# Chlorocebus sabaeus ZC3H14, Zinc finger CCCH-type containing 14

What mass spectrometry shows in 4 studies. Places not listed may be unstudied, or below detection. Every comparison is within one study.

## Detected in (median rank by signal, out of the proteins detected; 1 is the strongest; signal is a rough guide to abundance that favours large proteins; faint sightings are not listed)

COS-7 cells — #2200 of 7900 (1 study)
Vero E6 cells (Chlorocebus sabaeus with Severe acute respiratory syndrome coronavirus 2) — #1900 of 4400 (3 studies, 1100 to 2000)
Vero E6 cells — #2100 of 5100 (2 studies, 1900 to 2300)